Phosphoesterase, RecJ-like:TrkA-N:Phosphoesterase, DHHA1 (MMP0285) in Methanococcus maripaludis [Q6M0I5]

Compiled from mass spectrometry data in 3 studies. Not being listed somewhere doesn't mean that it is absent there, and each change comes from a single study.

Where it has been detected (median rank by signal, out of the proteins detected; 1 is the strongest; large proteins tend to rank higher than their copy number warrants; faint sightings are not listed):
* cultured cells [no. 450 of 730 (3 studies, 440 to 820)]
* cultured cells (Methanococcus maripaludis with Desulfovibrio vulgaris) [no. 2000 of 3000 (1 study)]

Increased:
* HR2 coculture sample 300 vs ancestral coculture — syntrophic coculture of Methanococcus maripaludis and Desulfovibrio vulgaris — 3.8x (n=5)
* HR2 coculture sample 1000 vs ancestral coculture — syntrophic coculture of Methanococcus maripaludis and Desulfovibrio vulgaris — 2.4x (n=5)